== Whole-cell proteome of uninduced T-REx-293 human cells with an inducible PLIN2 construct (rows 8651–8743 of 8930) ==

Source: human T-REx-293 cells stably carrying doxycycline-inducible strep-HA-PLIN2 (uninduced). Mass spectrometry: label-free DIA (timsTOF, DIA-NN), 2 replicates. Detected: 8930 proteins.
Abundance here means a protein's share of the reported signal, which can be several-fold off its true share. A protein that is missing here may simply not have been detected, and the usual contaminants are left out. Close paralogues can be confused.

SARG – Specifically androgen-regulated gene protein [Q9BW04]  3.7 ppm
NKX2-5 – Homeobox protein Nkx-2.5 [P52952]  3.7 ppm
TNS3 – Tensin-3 [Q68CZ2]  3.7 ppm
FRAT2 – GSK-3-binding protein FRAT2 [O75474]  3.6 ppm
SH3BP5L – SH3 domain-binding protein 5-like [Q7L8J4]  3.6 ppm
ZFP37 – Zinc finger protein 37 homolog [Q9Y6Q3]  3.6 ppm
EPS8L2 – Epidermal growth factor receptor kinase substrate 8-like protein 2 [Q9H6S3]  3.6 ppm
FASTK – Fas-activated serine/threonine kinase [Q14296]  3.6 ppm
MYPOP – Myb-related transcription factor, partner of profilin [Q86VE0]  3.6 ppm
PPP1R37 – Protein phosphatase 1 regulatory subunit 37 [O75864]  3.6 ppm
TRIM37 – E3 ubiquitin-protein ligase TRIM37 [O94972]  3.6 ppm
PGAP6 – Post-GPI attachment to proteins factor 6 [Q9HCN3]  3.6 ppm
SNX16 – Sorting nexin-16 [P57768]  3.6 ppm
CPN1 – Carboxypeptidase N catalytic chain [P15169]  3.6 ppm
TTC39B – Tetratricopeptide repeat protein 39B [Q5VTQ0]  3.6 ppm
ZNF185 – Zinc finger protein 185 [O15231]  3.6 ppm
DTX2 – Probable E3 ubiquitin-protein ligase DTX2 [Q86UW9]  3.6 ppm
TEPSIN – AP-4 complex accessory subunit Tepsin [Q96N21]  3.6 ppm
STK40 – Serine/threonine-protein kinase 40 [Q8N2I9]  3.5 ppm
NOVA2 – RNA-binding protein Nova-2 [Q9UNW9]  3.5 ppm
BMP6 – Bone morphogenetic protein 6 [P22004]  3.5 ppm
MIPOL1 – Mirror-image polydactyly gene 1 protein [Q8TD10]  3.5 ppm
KCNQ5 – Potassium voltage-gated channel subfamily KQT member 5 [Q9NR82]  3.5 ppm
IPP – Actin-binding protein IPP [Q9Y573]  3.5 ppm
NTAQ1 – Protein N-terminal glutamine amidohydrolase [Q96HA8]  3.5 ppm
SLC52A2 – Solute carrier family 52, riboflavin transporter, member 2 [Q9HAB3]  3.5 ppm
RTEL1 – Regulator of telomere elongation helicase 1 [Q9NZ71]  3.5 ppm
AJUBA – LIM domain-containing protein ajuba [Q96IF1]  3.5 ppm
CEP295 – Centrosomal protein of 295 kDa [Q9C0D2]  3.5 ppm
DPY30 – Protein dpy-30 homolog [Q9C005]  3.5 ppm
SFMBT1 – Scm-like with four MBT domains protein 1 [Q9UHJ3]  3.5 ppm
E2F7 – Transcription factor E2F7 [Q96AV8]  3.5 ppm
CHCHD7 – Coiled-coil-helix-coiled-coil-helix domain-containing protein 7 [Q9BUK0]  3.5 ppm
E2F8 – Transcription factor E2F8 [A0AVK6]  3.5 ppm
TAF11 – Transcription initiation factor TFIID subunit 11 [Q15544]  3.4 ppm
FAM219B – Protein FAM219B [Q5XKK7]  3.4 ppm
ISG15 – Ubiquitin-like protein ISG15 [P05161]  3.4 ppm
NHS – Actin remodeling regulator NHS [Q6T4R5]  3.4 ppm
SEL1L3 – Protein sel-1 homolog 3 [Q68CR1]  3.4 ppm
RIN1 – Ras and Rab interactor 1 [Q13671]  3.4 ppm
IFIT1 – Antiviral innate immune response effector IFIT1 [P09914]  3.4 ppm
MSANTD2 – Myb/SANT-like DNA-binding domain-containing protein 2 [Q6P1R3]  3.4 ppm
CYB5R2 – NADH-cytochrome b5 reductase 2 [Q6BCY4]  3.4 ppm
CP – Ceruloplasmin [P00450]  3.4 ppm
ZNF280B – Zinc finger protein 280B [Q86YH2]  3.4 ppm
LAMA3 – Laminin subunit alpha-3 [Q16787]  3.4 ppm
AGMAT – Guanidino acid hydrolase, mitochondrial [Q9BSE5]  3.4 ppm
RTN4R – Reticulon-4 receptor [Q9BZR6]  3.4 ppm
TIMM10B – Mitochondrial import inner membrane translocase subunit Tim10 B [Q9Y5J6]  3.4 ppm
CEND1 – Cell cycle exit and neuronal differentiation protein 1 [Q8N111]  3.4 ppm
ALDH1L2 – Mitochondrial 10-formyltetrahydrofolate dehydrogenase [Q3SY69]  3.4 ppm
HGFAC – Hepatocyte growth factor activator serine protease [Q04756]  3.3 ppm
FAM114A1 – Protein NOXP20 [Q8IWE2]  3.3 ppm
NAT9 – Alpha/beta-tubulin-N-acetyltransferase 9 [Q9BTE0]  3.3 ppm
RPAIN – RPA-interacting protein [Q86UA6]  3.3 ppm
CDKN1A – Cyclin-dependent kinase inhibitor 1 [P38936]  3.3 ppm
AMOTL2 – Angiomotin-like protein 2 [Q9Y2J4]  3.3 ppm
ID1 – DNA-binding protein inhibitor ID-1 [P41134]  3.3 ppm
UBA7 – Ubiquitin-like modifier-activating enzyme 7 [P41226]  3.3 ppm
CDKN1B – Cyclin-dependent kinase inhibitor 1B [P46527]  3.3 ppm
FAM174A – Membrane protein FAM174A [Q8TBP5]  3.3 ppm
MAGEC2 – Melanoma-associated antigen C2 [Q9UBF1]  3.3 ppm
ITGB4 – Integrin beta-4 [P16144]  3.3 ppm
SLC35F5 – Solute carrier family 35 member F5 [Q8WV83]  3.2 ppm
ERCC8 – DNA excision repair protein ERCC-8 [Q13216]  3.2 ppm
ZNF391 – Zinc finger protein 391 [Q9UJN7]  3.2 ppm
HMGXB3 – HMG domain-containing protein 3 [Q12766]  3.2 ppm
INTU – Protein inturned [Q9ULD6]  3.2 ppm
CARD9 – Caspase recruitment domain-containing protein 9 [Q9H257]  3.2 ppm
UMAD1 – UBAP1-MVB12-associated (UMA)-domain containing protein 1 [C9J7I0]  3.2 ppm
KMT5C – Histone-lysine N-methyltransferase KMT5C [Q86Y97]  3.2 ppm
KMT2E – Inactive histone-lysine N-methyltransferase 2E [Q8IZD2]  3.2 ppm
WWC1 – Protein KIBRA [Q8IX03]  3.2 ppm
OTUD1 – OTU domain-containing protein 1 [Q5VV17]  3.2 ppm
SLX4IP – Protein SLX4IP [Q5VYV7]  3.2 ppm
MCPH1 – Microcephalin [Q8NEM0]  3.1 ppm
DYNC1I1 – Cytoplasmic dynein 1 intermediate chain 1 [O14576]  3.1 ppm
ABHD8 – Protein ABHD8 [Q96I13]  3.1 ppm
OGDHL – 2-oxoglutarate dehydrogenase-like, mitochondrial [Q9ULD0]  3.1 ppm
PLXNB1 – Plexin-B1 [O43157]  3.1 ppm
SPHK1 – Sphingosine kinase 1 [Q9NYA1]  3.1 ppm
SEMA3B – Semaphorin-3B [Q13214]  3.1 ppm
SSH3 – Protein phosphatase Slingshot homolog 3 [Q8TE77]  3.1 ppm
PROM1 – Prominin-1 [O43490]  3.1 ppm
C2CD2 – C2 domain-containing protein 2 [Q9Y426]  3.1 ppm
UBE2Q2 – Ubiquitin-conjugating enzyme E2 Q2 [Q8WVN8]  3.1 ppm
ANKS3 – Ankyrin repeat and SAM domain-containing protein 3 [Q6ZW76]  3.1 ppm
SHARPIN – Sharpin [Q9H0F6]  3.1 ppm
NMNAT3 – Nicotinamide/nicotinic acid mononucleotide adenylyltransferase 3 [Q96T66]  3.1 ppm
GUCY1A1 – Guanylate cyclase soluble subunit alpha-1 [Q02108]  3.1 ppm
CC2D2A – Coiled-coil and C2 domain-containing protein 2A [Q9P2K1]  3 ppm
PRDM6 – Putative histone-lysine N-methyltransferase PRDM6 [Q9NQX0]  3 ppm
ELL3 – RNA polymerase II elongation factor ELL3 [Q9HB65]  3 ppm